## MFF – Mitochondrial fission factor, Bos taurus [Q3ZCD8]

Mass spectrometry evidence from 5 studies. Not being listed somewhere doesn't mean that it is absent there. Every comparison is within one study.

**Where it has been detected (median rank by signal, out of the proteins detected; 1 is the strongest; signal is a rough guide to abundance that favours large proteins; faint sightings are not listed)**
- granulosa cells  rank 1400 of 4100 (1 study)
- testis  rank 2100 of 4400 (1 study)
- anterior pituitary  rank 2100 of 3800 (1 study)

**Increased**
- conventional differentiation medium vs undifferentiated myoblasts in myoblast medium, in primary bovine myoblast lines derived from skeletal muscle and expanded in culture: 1.5× (n=2)

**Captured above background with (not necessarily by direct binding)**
- anti-alpha4s pull-down vs OX8 control antibody pull-down, in immunoprecipitates from bovine testis: 10× (n=4)